== Arabidopsis thaliana Calvin cycle protein CP12-1, chloroplastic (CP12-1) ==

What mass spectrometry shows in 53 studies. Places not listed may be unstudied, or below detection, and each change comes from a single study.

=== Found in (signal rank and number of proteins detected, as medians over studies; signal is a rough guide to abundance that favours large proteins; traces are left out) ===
- leaf — #220 of 2500 (13 studies, middle half 120 to 270)
- dry seed — #280 of 2800 (1 study)
- shoot — #690 of 5200 (4 studies, 460 to 3700)
- seedling — #870 of 4600 (12 studies, middle half 720 to 1100)
- leaf epidermis (Arabidopsis thaliana with Fusarium graminearum) — #950 of 3600 (1 study)
- cell suspension culture — #1100 of 4800 (1 study)
- leaf epidermis — #1100 of 3700 (1 study)
- seedling (Arabidopsis thaliana with Actinacidiphila cocklensis) — #1000 of 2400 (1 study)
- rosette — #1200 of 3100 (4 studies, 470 to 2300)
- whole plant — #1900 of 4800 (4 studies, 140 to 7300)
- seedling (Arabidopsis thaliana with Actinacidiphila bryophytorum) — #1400 of 2400 (1 study)
- cultured cells — #1800 of 2800 (1 study)
- seed — #3500 of 7800 (1 study)

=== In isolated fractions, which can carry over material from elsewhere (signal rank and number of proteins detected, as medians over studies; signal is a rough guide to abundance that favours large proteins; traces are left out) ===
- seedling, heat-stable proteome — #82 of 650 (1 study)
- leaf, soluble fraction — #180 of 2000 (2 studies)
- leaf, membranes — #200 of 2600 (1 study)
- rosette, apoplast — #140 of 820 (1 study)
- leaf, apoplastic fluid — #180 of 1300 (1 study)
- germinating seed, heat-stable proteome — #120 of 490 (1 study)
- shoot, thylakoids — #520 of 2600 (1 study)
- chloroplasts — #720 of 3700 (1 study)
- hypocotyl, cytosol — #650 of 2900 (1 study)
- cell suspension culture, soluble fraction — #1400 of 6000 (1 study)

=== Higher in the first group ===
- Arabidopsis thaliana suspension cell cultures | phosphate vs phosphite | 3.2-fold (n=4)
- seeds of Arabidopsis thaliana Col-0 | 72 h vs 48 h after imbibition | 4.2-fold (n=3)
- whole seedlings of Arabidopsis thaliana Col-0 grown 3 days in the dark | 24 h white light vs 0 h (etiolated) | 3.7-fold (n=3)
- whole seedlings of Arabidopsis thaliana Col-0 grown 3 days in the dark | 72 h white light vs 0 h (etiolated) | 7.9-fold (n=3)
- Arabidopsis thaliana cell suspension cultures | light-grown vs dark-grown | 2.2-fold (n=4)
- Arabidopsis thaliana Col-0 plants | carbon starvation vs control with carbon | 1.7-fold (n=4)
- Arabidopsis thaliana Col-0 plants | nitrogen starvation vs control with nitrogen | 2-fold (n=4)
- Arabidopsis thaliana plants | carbon starvation vs control with carbon, in atg5 knockout | 1.5-fold (n=4)
- Arabidopsis thaliana plants | nitrogen starvation vs control with nitrogen, in atg5 knockout | 1.6-fold (n=4)
- Arabidopsis thaliana plants | carbon starvation vs control with carbon, in atg8 nine-gene mutant | 1.6-fold (n=4)

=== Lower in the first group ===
- Arabidopsis thaliana suspension cell cultures | phosphite vs phosphate-starved | 3.2-fold (n=4)
- rosette leaves of hydroponically grown Arabidopsis thaliana Col-0 plants | iron deficiency vs control | 2.4-fold (n=4)
- apoplastic cell wall-associated proteins extracted with CaCl2 from rosettes of Arabidopsis thaliana accession Col-0 | cold acclimation vs non-acclimated | 1.9-fold (n=4)

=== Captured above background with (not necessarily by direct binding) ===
- pull-downs from leaves of four-week-old Arabidopsis thaliana plants 24 h after spraying with 0.5 mM salicylic acid | K48-linked tetraubiquitin pull-down vs monoubiquitin | quantified only in K48 chains (n=3)
- streptavidin pull-downs from Arabidopsis thaliana seedlings expressing RGA-TurboID vs streptavidin pull-downs from Arabidopsis thaliana seedlings expressing GFP-TurboID | RGA-TurboID pull-down vs GFP-TurboID control | 2.1-fold (n=3)